# Exocyst complex component 1 (Exoc1) in Rattus norvegicus

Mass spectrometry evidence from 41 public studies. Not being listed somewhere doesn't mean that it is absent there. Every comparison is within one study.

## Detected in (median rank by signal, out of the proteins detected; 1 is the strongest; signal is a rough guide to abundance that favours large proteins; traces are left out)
- frontal cortex; #1100 of 5800 (2 studies, 970 to 1300)
- neurointermediate lobe of pituitary; #1500 of 7400 (2 studies)
- Sertoli cells; #1300 of 4400 (1 study)
- spermatids; #1400 of 4200 (1 study)
- NR8383 cells; #1700 of 6000 (1 study)
- spinal cord; #1900 of 6700 (2 studies, 1000 to 2800)
- cortical neurons; #1600 of 4700 (1 study)
- medial amygdala; #1600 of 4500 (1 study)
- kidney; #2300 of 7300 (3 studies, 2100 to 2900)
- glomerulus; #2300 of 6200 (1 study)
- kidney tubules; #2300 of 5900 (1 study)
- hippocampus; #2100 of 4600 (8 studies, middle half 1800 to 2400)
- prostate; #1900 of 3900 (1 study)
- nucleus accumbens; #2400 of 5900 (2 studies)
- medial prefrontal cortex; #2200 of 4500 (1 study)
- spermatocytes; #2200 of 4300 (1 study)
- lung; #2900 of 7600 (2 studies, 2800 to 3000)
- INS-1E cells; #3500 of 10000 (1 study)
- brain; #2700 of 6100 (2 studies, 2600 to 2800)
- neocortex; #2000 of 3300 (1 study)
- trigeminal ganglion; #2500 of 4800 (1 study)
- liver; #2900 of 5900 (2 studies, 2400 to 3400)
- heart left ventricle; #2200 of 3400 (1 study)
- heart; #3100 of 6500 (2 studies, 1900 to 4400)
- cultured neuronal cells; #3100 of 6300 (1 study)
- INS-1 cells; #2900 of 5000 (1 study)
- cerebral cortex; #2600 of 3900 (1 study)
- submandibular gland; #3000 of 4700 (1 study)
- left ventricle; #3500 of 5400 (1 study)
- left atrium; #3600 of 5600 (1 study)
- cerebellum molecular layer; #3500 of 5100 (1 study)
- bone marrow mesenchymal stromal cells; #4200 of 7300 (1 study)
- right atrium; #3700 of 5700 (1 study)
- primitive heart tube; #4200 of 7100 (1 study)
- heart primordium; #4300 of 7200 (1 study)
- cardiomyocytes; #3800 of 5500 (1 study)

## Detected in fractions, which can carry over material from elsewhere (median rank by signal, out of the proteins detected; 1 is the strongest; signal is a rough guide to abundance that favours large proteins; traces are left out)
- frontal cortex, synaptosomes; #800 of 6700 (1 study)
- INS-1E cells, cytoplasm; #1700 of 6800 (1 study)

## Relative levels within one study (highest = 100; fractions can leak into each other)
- fractions of INS-1E cells: cytoplasm 100, whole 33, membranes 16, nucleus 7

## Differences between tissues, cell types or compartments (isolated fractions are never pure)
- cytoplasm vs total lysate, in Rattus norvegicus INS-1E cells: 2.2-fold higher (n=3)
- membrane fraction vs total lysate, in Rattus norvegicus INS-1E cells: 2.6-fold lower (n=3)
- nucleus vs total lysate, in Rattus norvegicus INS-1E cells: 5-fold lower (n=3)

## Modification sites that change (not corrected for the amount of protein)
- S476 phosphorylation (F1LQN9): thapsigargin vs untreated, in differentiated rat L6 myotubes: 2.3-fold higher (n=4)
- S476 phosphorylation (F1LQN9): TPA vs untreated, in differentiated rat L6 myotubes: 12-fold higher (n=3)
- S493 phosphorylation (F1LQN9): aripiprazole vs untreated, in differentiated rat L6 myotubes: 3.4-fold higher (n=4)